saeR Response regulator SaeR, Staphylococcus aureus [Q2G2G2]

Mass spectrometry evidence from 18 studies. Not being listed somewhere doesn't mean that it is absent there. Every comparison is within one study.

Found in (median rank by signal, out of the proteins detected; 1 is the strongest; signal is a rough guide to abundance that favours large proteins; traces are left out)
  cultured cells [#440 of 1500 (16 studies, middle half 420 to 620)]

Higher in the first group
  ciprofloxacin-resistant vs ciprofloxacin-sensitive strain, both in TSB medium [ciprofloxacin-resistant Staphylococcus aureus (strain NCTC 8325 background) vs ciprofloxacin-sensitive Staphylococcus aureus (strain NCTC 8325 background)]: 6.5× (n=3)
  monensin-resistant mutant 4 vs susceptible parent strain [Staphylococcus aureus USA300 JE2 strains grown in Mueller-Hinton broth]: 1.3× (n=2)
  cefazolin (16 µg/mL) vs untreated [Staphylococcus aureus USA300 JE2 cultures in BHI broth]: 3.9× (n=3)
  growth in milk vs growth on BHI [Staphylococcus aureus JE2 (MRSA) cultures grown on agar]: 2.6× (n=5)
  growth in milk vs growth on bovine serum [Staphylococcus aureus JE2 (MRSA) cultures grown on agar]: 2× (n=5)
  TiO2 nanotube surface vs plain 3D-printed titanium surface [Staphylococcus aureus NCTC 8325 bacteria adhered to 3D-printed Ti-6Al-4V ELI surfaces for 8 h]: 1.6× (n=3)

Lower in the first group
  6 µM L15 (5 h) vs DMSO [Staphylococcus aureus USA300 Lac (JE2) cells]: 2.1× (n=4)
  16 h vs 3 h of growth [secreted proteins from Staphylococcus aureus USA300 LAC cultures grown in TSB]: quantified only in 3 h (n=4)

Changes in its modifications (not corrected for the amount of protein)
  S175 phosphorylation (Q2G2G2): acidic pH 5.5 vs pH 7.4, wild type [Staphylococcus aureus NCTC 8325 cells]: 7.3× lower (n=4)